# C4B63_25g228, Phosphoribulokinase/uridine kinase domain-containing protein in Trypanosoma cruzi [A0A2V2VEK6]

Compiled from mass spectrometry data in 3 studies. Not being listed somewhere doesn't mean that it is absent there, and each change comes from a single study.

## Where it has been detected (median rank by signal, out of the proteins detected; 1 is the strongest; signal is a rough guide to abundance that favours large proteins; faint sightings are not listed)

trypomastigotes  #310 of 2300 (1 study)
cultured cells  #420 of 3200 (1 study)
cultured cells (Trypanosoma cruzi with Rattus norvegicus)  #1500 of 3100 (1 study)

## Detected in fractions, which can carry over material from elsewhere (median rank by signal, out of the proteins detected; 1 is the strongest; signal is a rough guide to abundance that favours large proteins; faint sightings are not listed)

cultured cells, soluble fraction  #380 of 2000 (1 study)

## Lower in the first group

metacyclic trypomastigotes vs epimastigotes [Trypanosoma cruzi Sylvio X10 metacyclic trypomastigotes purified from culture vs Trypanosoma cruzi Sylvio X10 epimastigotes from axenic culture]: 1.7-fold (n=4)
amastigotes vs epimastigotes [Trypanosoma cruzi Sylvio X10 amastigotes purified from infected H9-C2 cardiomyocyte cultures vs Trypanosoma cruzi Sylvio X10 epimastigotes from axenic culture]: 4.7-fold (n=4)